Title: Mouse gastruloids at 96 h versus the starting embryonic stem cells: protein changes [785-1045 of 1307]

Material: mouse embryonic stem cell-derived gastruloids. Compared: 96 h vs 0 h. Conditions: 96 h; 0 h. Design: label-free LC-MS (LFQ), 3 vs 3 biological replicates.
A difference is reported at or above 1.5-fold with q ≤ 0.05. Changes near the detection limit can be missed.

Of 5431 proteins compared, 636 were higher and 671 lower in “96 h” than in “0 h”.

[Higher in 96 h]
- Marcksl1: 1.8-fold, 3/3 agree
- Dcun1d1: 1.7-fold, 3/3 agree
- Pcca: 1.7-fold, 3/3 agree
- Nt5dc2: 1.7-fold, 3/3 agree
- Erp44: 1.7-fold, 3/3 agree
- Sfpq: 1.7-fold, 3/3 agree
- Utp14b: 1.7-fold, 3/3 agree
- Kat14: 1.7-fold, 3/3 agree
- Lin28a: 1.7-fold, 3/3 agree
- S2bpcox16: 1.7-fold, 3/3 agree
- Keap1: 1.7-fold, 3/3 agree
- Irf2bp1: 1.7-fold, 3/3 agree
- Pafah1b3: 1.7-fold, 3/3 agree
- Prkra: 1.7-fold, 3/3 agree
- Ndrg3: 1.7-fold, 3/3 agree
- Grcc10: 1.7-fold, 3/3 agree
- Lss: 1.7-fold, 3/3 agree
- Arfgap2: 1.7-fold, 3/3 agree
- Phf6: 1.7-fold, 3/3 agree
- Hmg20a: 1.7-fold, 3/3 agree
- Asph: 1.7-fold, 3/3 agree
- Hadh: 1.7-fold, 3/3 agree
- Tbl1x: 1.7-fold, 3/3 agree
- Ttc21b: 1.7-fold, 3/3 agree
- Slc25a24: 1.7-fold, 3/3 agree
- Rtn1: 1.7-fold, 3/3 agree
- Tdrd3: 1.7-fold, 3/3 agree
- Znf771: 1.7-fold, 3/3 agree
- Cpt2: 1.7-fold, 3/3 agree
- Map3k20: 1.7-fold, 3/3 agree
- Snrpb/Snrpn: 1.7-fold, 3/3 agree
- Snx12: 1.7-fold, 3/3 agree
- Khdrbs1: 1.7-fold, 3/3 agree
- Dyrk1a: 1.7-fold, 3/3 agree
- Msmo1: 1.7-fold, 3/3 agree
- Znf24: 1.7-fold, 3/3 agree
- Eef2k: 1.7-fold, 3/3 agree
- Mvk: 1.7-fold, 3/3 agree
- Gnai2: 1.7-fold, 3/3 agree
- Tor1aip1: 1.7-fold, 3/3 agree
- Amph: 1.7-fold, 3/3 agree
- Alg2: 1.7-fold, 3/3 agree
- Adam10: 1.7-fold, 3/3 agree
- Camlg: 1.7-fold, 3/3 agree
- Hnrnpa0: 1.7-fold, 3/3 agree
- Fscn1: 1.7-fold, 3/3 agree
- Fbxw8: 1.7-fold, 3/3 agree
- Ptpa: 1.7-fold, 3/3 agree
- Ncoa5: 1.7-fold, 3/3 agree
- Gpx7: 1.7-fold, 3/3 agree
- Apool: 1.7-fold, 3/3 agree
- Echs1: 1.7-fold, 3/3 agree
- Rcn1: 1.7-fold, 3/3 agree
- Hmgn1: 1.7-fold, 3/3 agree
- Zfp91: 1.7-fold, 3/3 agree
- Ppt2: 1.7-fold, 3/3 agree
- Kctd15: 1.7-fold, 3/3 agree
- Hsd17b10: 1.7-fold, 3/3 agree
- Ccdc85c: 1.7-fold, 3/3 agree
- Nabp2: 1.7-fold, 3/3 agree
- Gpt2: 1.7-fold, 3/3 agree
- Hnrnpdl: 1.7-fold, 3/3 agree
- Sh3kbp1: 1.7-fold, 3/3 agree
- Dhfr: 1.7-fold, 3/3 agree
- Emc2: 1.7-fold, 3/3 agree
- Tsen15: 1.7-fold, 3/3 agree
- Dock1: 1.7-fold, 3/3 agree
- Phactr4: 1.7-fold, 3/3 agree
- Vdac3: 1.7-fold, 3/3 agree
- Hnrnpab: 1.7-fold, 3/3 agree
- Pcgf2: 1.7-fold, 3/3 agree
- Cfl2: 1.7-fold, 3/3 agree
- Stk39: 1.7-fold, 3/3 agree
- Nsmce2: 1.7-fold, 3/3 agree
- Ufc1: 1.7-fold, 3/3 agree
- Nisch: 1.7-fold, 3/3 agree
- Rpl24: 1.7-fold, 3/3 agree
- Ppp3ca: 1.7-fold, 3/3 agree
- Cpd: 1.6-fold, 3/3 agree
- H1-3: 1.6-fold, 3/3 agree
- Surf4: 1.6-fold, 3/3 agree
- Ncbp2: 1.6-fold, 3/3 agree
- Eya3: 1.6-fold, 3/3 agree
- Gpc4: 1.6-fold, 3/3 agree
- Cbr4: 1.6-fold, 3/3 agree
- Arid4b: 1.6-fold, 3/3 agree
- Lgalsl: 1.6-fold, 3/3 agree
- Spart: 1.6-fold, 3/3 agree
- Hnrnpr: 1.6-fold, 3/3 agree
- Rwdd1: 1.6-fold, 3/3 agree
- Pacs1: 1.6-fold, 3/3 agree
- Rraga: 1.6-fold, 3/3 agree
- Gsk3b: 1.6-fold, 3/3 agree
- Slc1a4: 1.6-fold, 3/3 agree
- Pard3: 1.6-fold, 3/3 agree
- Ptov1: 1.6-fold, 3/3 agree
- Tmpo: 1.6-fold, 3/3 agree
- Fasn: 1.6-fold, 3/3 agree
- Fip1l1: 1.6-fold, 3/3 agree
- Alkbh8: 1.6-fold, 3/3 agree
- Mob1a: 1.6-fold, 3/3 agree
- Arhgap35: 1.6-fold, 3/3 agree
- Znf687: 1.6-fold, 3/3 agree
- Fubp1: 1.6-fold, 3/3 agree
- Nedd4: 1.6-fold, 3/3 agree
- Mmtag2: 1.6-fold, 3/3 agree
- Top1: 1.6-fold, 3/3 agree
- Cxadr: 1.6-fold, 3/3 agree
- Dnmt1: 1.6-fold, 3/3 agree
- Rpl34: 1.6-fold, 3/3 agree
- Mpdz: 1.6-fold, 3/3 agree
- Poc1a: 1.6-fold, 3/3 agree
- Dhrs4: 1.6-fold, 3/3 agree
- Cstf2t: 1.6-fold, 3/3 agree
- Ubqln2: 1.6-fold, 3/3 agree
- Mrpl43: 1.6-fold, 3/3 agree
- Gpi: 1.6-fold, 3/3 agree
- Ganab: 1.6-fold, 3/3 agree
- Mmgt1: 1.6-fold, 3/3 agree
- Akr7a2: 1.6-fold, 3/3 agree
- Ago1: 1.6-fold, 3/3 agree
- Wdr37: 1.6-fold, 3/3 agree
- Pctp: 1.6-fold, 3/3 agree
- Sufu: 1.6-fold, 3/3 agree
- Apex1: 1.6-fold, 3/3 agree
- Dpp9: 1.6-fold, 3/3 agree
- Nme7: 1.6-fold, 3/3 agree
- Brd7: 1.6-fold, 3/3 agree
- Slc27a3: 1.6-fold, 3/3 agree
- Rfk: 1.6-fold, 3/3 agree
- Nucks1: 1.6-fold, 3/3 agree

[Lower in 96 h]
- Epcam: 2-fold, 3/3 agree
- Aim2: 1.9-fold, 3/3 agree
- Dohh: 1.9-fold, 3/3 agree
- Nat9: 1.9-fold, 2/2 agree
- Ric8a: 1.9-fold, 3/3 agree
- Sec24d: 1.9-fold, 3/3 agree
- Gclm: 1.9-fold, 3/3 agree
- Macf1: 1.9-fold, 3/3 agree
- Tfrc: 1.9-fold, 3/3 agree
- Pnpla6: 1.9-fold, 3/3 agree
- Gatd1: 1.9-fold, 3/3 agree
- Baz2a: 1.9-fold, 3/3 agree
- Rab11fip1: 1.9-fold, 3/3 agree
- Map4: 1.9-fold, 3/3 agree
- Hagh: 1.9-fold, 3/3 agree
- Mkrn1: 1.9-fold, 3/3 agree
- Uso1: 1.9-fold, 3/3 agree
- Psme1: 1.9-fold, 3/3 agree
- Elmo2: 1.9-fold, 3/3 agree
- Pgm2: 1.9-fold, 3/3 agree
- Stk10: 1.9-fold, 3/3 agree
- Mgme1: 1.9-fold, 3/3 agree
- Dag1: 1.9-fold, 3/3 agree
- Ehd4: 1.9-fold, 3/3 agree
- Igfbp2: 1.9-fold, 3/3 agree
- Ino80: 1.9-fold, 2/2 agree
- Trmt11: 1.9-fold, 3/3 agree
- Flot2: 1.9-fold, 3/3 agree
- Arap1: 1.9-fold, 2/2 agree
- Pxn: 1.9-fold, 3/3 agree
- Flnc: 1.9-fold, 3/3 agree
- Cobl: 1.9-fold, 2/2 agree
- Cd151: 1.9-fold, 3/3 agree
- Arnt: 1.9-fold, 3/3 agree
- Map4k5: 1.9-fold, 3/3 agree
- Vps39: 1.9-fold, 2/2 agree
- Cemip2: 1.9-fold, 3/3 agree
- Ptpn13: 1.9-fold, 3/3 agree
- Cald1: 1.9-fold, 3/3 agree
- Nub1: 1.8-fold, 3/3 agree
- Naa16: 1.8-fold, 3/3 agree
- Tpm2: 1.8-fold, 3/3 agree
- Tbc1d13: 1.8-fold, 3/3 agree
- Vps13a: 1.8-fold, 3/3 agree
- Eif4ebp1: 1.8-fold, 3/3 agree
- Bclaf3: 1.8-fold, 3/3 agree
- Slc12a4: 1.8-fold, 3/3 agree
- Jmjd1c: 1.8-fold, 3/3 agree
- Sbno1: 1.8-fold, 3/3 agree
- Esco2: 1.8-fold, 3/3 agree
- Castor1: 1.8-fold, 3/3 agree
- Kif22: 1.8-fold, 3/3 agree
- Dennd4c: 1.8-fold, 3/3 agree
- Rap2c: 1.8-fold, 3/3 agree
- Gltp: 1.8-fold, 3/3 agree
- Gpn1: 1.8-fold, 3/3 agree
- Ndufv2: 1.8-fold, 3/3 agree
- Rock2: 1.8-fold, 3/3 agree
- Enoph1: 1.8-fold, 3/3 agree
- Eras: 1.8-fold, 3/3 agree
- Ireb2: 1.8-fold, 2/2 agree
- Mphosph8: 1.8-fold, 3/3 agree
- Grn: 1.8-fold, 3/3 agree
- Anxa11: 1.8-fold, 3/3 agree
- Vwa5a: 1.8-fold, 3/3 agree
- Tln1: 1.8-fold, 3/3 agree
- Crlf3: 1.8-fold, 3/3 agree
- Acsl1: 1.8-fold, 3/3 agree
- Tjp2: 1.8-fold, 3/3 agree
- Mtnap1: 1.8-fold, 2/2 agree
- Slc12a9: 1.8-fold, 3/3 agree
- Capn1: 1.8-fold, 3/3 agree
- Cldn6: 1.8-fold, 3/3 agree
- Ldhc: 1.8-fold, 2/2 agree
- Hook1: 1.8-fold, 3/3 agree
- Lamtor3: 1.8-fold, 3/3 agree
- Dnaaf10: 1.8-fold, 3/3 agree
- Cycs: 1.8-fold, 3/3 agree
- Rab23: 1.8-fold, 3/3 agree
- Mars2: 1.8-fold, 3/3 agree
- Sash1: 1.8-fold, 3/3 agree
- Atg16l1: 1.8-fold, 2/2 agree
- Hells: 1.8-fold, 3/3 agree
- Ndufab1: 1.8-fold, 3/3 agree
- Psme4: 1.8-fold, 3/3 agree
- Suz12: 1.8-fold, 3/3 agree
- Gstk1: 1.8-fold, 3/3 agree
- Pou5f1: 1.8-fold, 3/3 agree
- Stk38l: 1.8-fold, 3/3 agree
- Gab1: 1.8-fold, 3/3 agree
- Ddah1: 1.8-fold, 3/3 agree
- Uchl1: 1.8-fold, 3/3 agree
- Fam83d: 1.8-fold, 2/2 agree
- Incenp: 1.8-fold, 3/3 agree
- Anxa6: 1.7-fold, 3/3 agree
- Brms1l: 1.7-fold, 2/2 agree
- Gstm2: 1.7-fold, 3/3 agree
- Dars2: 1.7-fold, 3/3 agree
- Atl2: 1.7-fold, 3/3 agree
- Dlgap5: 1.7-fold, 3/3 agree
- Zfp217: 1.7-fold, 2/2 agree
- Lrch4: 1.7-fold, 2/2 agree
- Pdxk: 1.7-fold, 3/3 agree
- Mettl27: 1.7-fold, 3/3 agree
- Ttk: 1.7-fold, 3/3 agree
- Pdk1: 1.7-fold, 3/3 agree
- Racgap1: 1.7-fold, 3/3 agree
- Rbpms2: 1.7-fold, 3/3 agree
- Necap2: 1.7-fold, 3/3 agree
- Inpp5b: 1.7-fold, 3/3 agree
- Stx3: 1.7-fold, 3/3 agree
- Actn4: 1.7-fold, 3/3 agree
- Ddah2: 1.7-fold, 3/3 agree
- Crbn: 1.7-fold, 3/3 agree
- Crip2: 1.7-fold, 3/3 agree
- Enah: 1.7-fold, 3/3 agree
- Scml2: 1.7-fold, 3/3 agree
- Sh3bp4: 1.7-fold, 3/3 agree
- Eral1: 1.7-fold, 3/3 agree
- Eif2d: 1.7-fold, 3/3 agree
- Jarid2: 1.7-fold, 3/3 agree
- Tpx2: 1.7-fold, 3/3 agree
- Arhgap11a: 1.7-fold, 3/3 agree
- Bcat2: 1.7-fold, 3/3 agree
- Amacr: 1.7-fold, 2/2 agree
- Acbd5: 1.7-fold, 2/2 agree
- Myo10: 1.7-fold, 3/3 agree
- Pole4: 1.7-fold, 2/2 agree
- Fsd1: 1.7-fold, 3/3 agree
- Arih2: 1.7-fold, 3/3 agree